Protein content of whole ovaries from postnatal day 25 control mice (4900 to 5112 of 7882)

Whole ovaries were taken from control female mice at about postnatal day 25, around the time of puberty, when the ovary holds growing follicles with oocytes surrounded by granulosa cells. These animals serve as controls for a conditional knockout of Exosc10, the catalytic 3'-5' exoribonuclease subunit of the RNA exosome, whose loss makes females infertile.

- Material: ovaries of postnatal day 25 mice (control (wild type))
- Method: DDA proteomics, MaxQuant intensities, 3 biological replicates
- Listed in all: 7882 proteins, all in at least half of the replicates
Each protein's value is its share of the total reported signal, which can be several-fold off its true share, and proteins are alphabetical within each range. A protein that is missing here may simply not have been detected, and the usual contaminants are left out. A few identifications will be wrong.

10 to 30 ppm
- Abcb7
- Acbd5
- Acd
- Afap1
- Afap1l2
- Ahctf1
- Akap7
- Akap8l
- Alkbh7
- Anapc10
- Ankmy2
- Ankrd46
- Apod
- Arhgef40
- Arih2
- ASHWN_MOUSE
- Atn1
- Bcl9l
- Brd9
- Brpf1
- Casp2
- Ccdc117
- Ccn2
- Ccpg1
- Cd44
- Cep43
- Cers6
- Cetn3
- Cgn
- Chkb
- Cic
- Cnot4
- Cops7b
- Cpn2
- Crat
- Csf1r
- Ctdnep1
- Cth
- CX038_MOUSE
- Dcp1b
- Dgat1
- Dhrs13
- Dipk2a
- Dlg3
- Dmac1
- Dnajb12
- Dusp28
- Dxo
- Emilin2
- Ep400
- Erg28
- Etnk1
- Exoc2
- Ext2
- Fam118a
- Fam151a
- Fam91a1
- Fcer1g
- Fdx2
- Fez2
- Fhit
- Gcat
- Gemin7
- Gfm2
- Golph3
- Gpt2
- Gripap1
- Grk2
- Gtf2ird1
- Hip1r
- Hnmt
- Homer3
- Hsf1
- Igtp
- Itfg2
- Itga3
- Itga7
- Jmjd6
- Jund
- Kctd5
- Khk
- Kif13a
- Kit
- Lpcat1
- Lpin2
- Lrrc20
- Ltbp3
- Lyar
- Lysmd2
- Map1a
- Mbd1
- Mcm3ap
- Med29
- Mgat2
- Mlkl
- Mmp2
- Morc3
- Mphosph8
- Mrps18a
- Mtrf1l
- Mvb12a
- Nde1
- Nedd1
- Nfkb2
- Ngfr
- Noc2l
- Nos2
- Nudt8
- Oas1d
- Optn
- Orc5
- Osbpl1a
- Oxr1
- P3h2
- Pals1
- Pank4
- Parp14
- Parp3
- Patl1
- Pcf11
- Pdgfra
- Pdzd11
- Phactr4
- Phrf1
- Pithd1
- Plekhf2
- Polr1b
- Polr2m
- Pomt1
- Ppp1r37
- Pptc7
- Pros1
- Proser1
- Ptpn12
- Rab5if
- Rabl2
- Racgap1
- Ranbp10
- Rbmx2
- Rel
- Rngtt
- Rogdi
- Rp2
- Rras2
- Rsbn1
- Samd9l
- Sbno1
- Senp7
- Sfrp1
- Sgcd
- Sgpp1
- Sh3bgrl2
- Sh3bp1
- Shroom2
- Sik2
- Slc33a1
- Slc38a5
- Slc7a6
- Slco2a1
- Smad5
- Snip1
- Spg7
- Srd5a3
- Srgap2
- St3gal4
- Stard9
- Stk26
- Supt7l
- Svbp
- Taf6
- Taok3
- Tap2
- Tbrg1
- Tcf7l1
- Terf2ip
- Tfcp2
- Thap11
- Thumpd2
- Timm10b
- Timm29
- Timmdc1
- Tkfc
- Tma16
- Tmem100
- Tmem160
- Tp53rkb
- Trafd1
- Tram2
- Trappc13
- Tsen54
- Tspan9
- Ttc19
- Txndc15
- Txnrd3
- Ube2j1
- Uhrf2
- Uqcc2
- Use1
- Vamp4
- Vasn
- Vps52
- Wdr13
- Wrap53
- Xdh
- Yaf2
- Yeats2
- Yju2
- Zcchc24
- Zdhhc17
- Zdhhc20
- Zfp41
- Zmat1
- Znf609